## Lipids in human proximal small intestinal contents sampled by pH 5.5 capsule (negative-mode lipidomics)

Healthy adult volunteers swallowed ingestible sampling capsules after lunch or dinner. Each capsule carried an enteric coating that dissolved at pH 5.5, releasing a collection bladder that drew in luminal fluid from the proximal small intestine. The capsules were recovered from stool, and the fluid supernatant was extracted and analysed by reversed-phase lipidomics in negative ion mode. Dietary fat is digested here by pancreatic lipases and phospholipases, which release free fatty acids and lysophospholipids.

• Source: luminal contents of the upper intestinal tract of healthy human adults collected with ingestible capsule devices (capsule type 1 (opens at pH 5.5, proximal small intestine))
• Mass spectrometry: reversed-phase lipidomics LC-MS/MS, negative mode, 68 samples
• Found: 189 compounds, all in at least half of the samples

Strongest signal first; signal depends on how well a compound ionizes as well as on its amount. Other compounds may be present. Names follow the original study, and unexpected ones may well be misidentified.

• Stearic acid
• Palmitic acid
• Oleic acid
• Linoleic acid
• Arachidic acid
• Myristic acid
• FA 18:0;O
• Margaric acid
• Behenic acid
• LPC 16:0
• Palmitoleic acid
• Pentadecylic acid
• Dihomo-gamma-linolenic acid
• FA 24:0
• FA 20:1
• FA 24:0;(2OH)
• Erucic acid
• FA 16:0;(2OH)
• Linolenic acid
• Lauric acid
• Arachidonic acid
• FA 24:1
• FA 26:0
• LPE 16:0
• LPC 18:0
• Myristoleic acid
• FA 22:6
• Cer 18:1;O3/24:0
• FA 20:2
• Cer 18:0;O3/24:0
• LPG 18:2
• PI-Cer 18:0;O2/17:0;O
• FA 28:0
• FA 17:0;(2OH)
• LPS 18:0
• Cer 17:0;2O/17:0;(3OH)
• LPC 18:1
• Cer 18:1;2O/16:0;(2OH)
• NAGlySer 16:0;O(FA 15:0)
• LPG 16:0
• PI-Cer 18:0;O2/16:0;O
• Cer 18:1;O2/18:2
• NAGlySer 17:0;O(FA 15:0)
• FA 17:1
• Cer 18:1;3O/22:0;(2OH)
• FAHFA 18:1/18:0;O
• Cer 18:0;2O/22:1
• Cer 18:0;2O/15:1;O
• FA 22:2
• PI-Cer 22:0;O2/14:0;O
• Tridecylic acid
• SL 17:0;O/16:0
• LPE-N (FA 18:2)16:0
• FAHFA 16:0/18:0;O
• LPE-N (FA 18:2)18:2
• NAGly 24:4;O
• LPE 15:0
• Eicosapentaenoic acid
• FA 20:0;(2OH)
• Cer 42:2;2O
• Cer 18:0;3O/22:0;(2OH)
• LPG 18:1
• Cer 18:1;O3/23:0;O
• Cer 18:1;O2/24:0
• FA 20:3
• Cer 17:0;2O/16:0;(3OH)
• CL 18:2_18:2
• LPE 18:0
• FAHFA 18:2/18:0;O
• Cer 33:1;2O
• SL 21:1;O/20:1;O
• LPE 18:1
• Cer 18:1;O3/16:0;(2OH)
• Cer 18:0;3O/16:0;(2OH)
• Cer 34:2;O2
• FA 14:0;(2OH)
• Cer 18:0;2O/17:0;(3OH)
• PG 18:1_18:2
• Cer 41:1;2O
• NAGlySer 16:0;O
• SE 24:1;O4/18:0;O
• SL 18:0;O/17:0
• Cer 18:1;O3/26:0;O
• LPE-N (FA 18:1)18:2
• AAHFA 7:0/9:0;O
• Cer 18:1;3O/24:1;(2OH)
• Cer 18:0;O3/24:1;O
• Cer 18:0;3O/22:0
• Cer 18:0;2O/16:0;(3OH)
• Cer 18:0;O3/23:0;O
• LPE-N (FA 18:1)16:0
• LPG 18:0
• PI-Cer 17:0;O2/16:0;O
• Cer 18:1;O3/25:0;O
• NAGlySer 17:0;O
• Cer 18:0;2O/17:1
• Cer 18:0;O3/26:0;O
• Cer 40:0;O2
• Cer 18:1;2O/15:0
• Cer 17:1;2O/22:1
• LPG 22:6
• Cer 18:1;O2/23:0;O
• Cer 16:0;2O/16:0
• FAHFA 3:0/23:0;O
• Cer 18:0;O3/26:0
• Cer 14:1;2O/23:1
• Cer 18:1;3O/16:0
• Cer 18:0;3O/18:0
• Cer 19:0;2O/17:0;(3OH)
• Cer 42:0;O2
• Cer 22:0;2O/16:0
• FA 15:1
• Cer 18:0;2O/24:1
• LPS 22:0
• Cer 18:1;2O/22:0;(2OH)
• Cer 18:0;O3/24:1
• LPE O-16:1
• GlcCer 40:1;O2
• LPS 20:0
• SE 24:1;O4/18:3
• FAHFA 18:0/18:0;O
• NAGlySer 16:0;O(FA 14:0)
• Cer 17:1;2O/18:1
• SL 16:0;O/16:0
• PG 18:2_18:2
• FAHFA 20:4/18:0;O
• LPE-N (FA 18:1)18:1
• Cer 40:2;2O
• Cer 18:0;O3/25:0;O
• LPS 16:0
• LPG 18:3
• Cer 20:1;O2/24:0;O
• LPE-N (FA 16:0)16:0
• DGGA 16:0_18:2
• Cer 18:1;O2/12:0
• Cer 18:1;3O/23:1;(2OH)
• SL 18:0;O/16:0
• Cer 18:2;2O/16:0;(2OH)
• Cer 18:2;2O/18:1
• SL 17:0;O/17:0
• SL 18:0;O/17:1;O
• FAHFA 14:0/18:0;O
• LPE-N (FA 18:2)18:0
• SL 17:0;O/17:1;O
• Cer 18:2;2O/16:0
• SL 17:0;O/16:1;O
• AAHFA 4:0/22:0;O
• FAHFA 18:1/18:2;O
• SL 18:0;O/16:1;O
• SE 24:1;O4/18:1;O
• HexCer 16:1;O2/25:0;O
• FAHFA 4:0/16:0;O
• Cer 18:1;3O/18:0
• SQDG 16:0_18:1
• LPE 17:1
• Cer 18:1;2O/18:3
• Cer 18:0;O2/26:0
• Cer 18:0;3O/20:0
• Cer 17:0;2O/16:0
• LPE O-18:2
• LPS 24:0
• DGGA 18:2_18:2
• Cer 17:1;3O/18:0
• Cer 18:0;3O/18:2
• Cer 18:0;O2/23:0
• AAHFA 3:0/22:0;O
• PE-Cer 18:0;2O/17:0;O
• FAHFA 15:0/18:0;O
• SQDG 34:2
• Cer 18:0;O3/25:0
• Cer 18:1;2O/18:1
• Cer 18:0;O2/18:0
• LPI 16:0
• Cer 19:0;2O/18:1
• FAHFA 18:2/18:2;O
• LPI 18:0
• Cer 18:1;O2/26:0
• FAHFA 4:0/18:0;O
• FAHFA 20:3/18:0;O
• SM 39:1;2O
• SM 42:1;2O
• Cer 16:1;2O/21:0
• LPG O-16:1
• SE 24:1;O4/18:1
• Cer 17:1;O2/24:1
• FAHFA 18:2/9:0;O
• FAHFA 16:0/10:0;O
• FAHFA 7:0/18:0;O
• FAHFA 5:0/18:0;O

Free saturated and unsaturated fatty acids, led by stearic and palmitic acid, dominate the list. These are the expected products of fat digestion, and free fatty acids also ionize readily in negative mode. Lysophospholipids such as LPC 16:0 and LPE 16:0 fit phospholipase activity on dietary and biliary phospholipids, while the ceramides, sulfonolipids and FAHFA-type lipids reflect diet, host and microbial sources. The 68 samples come from 15 people, each sampled several times.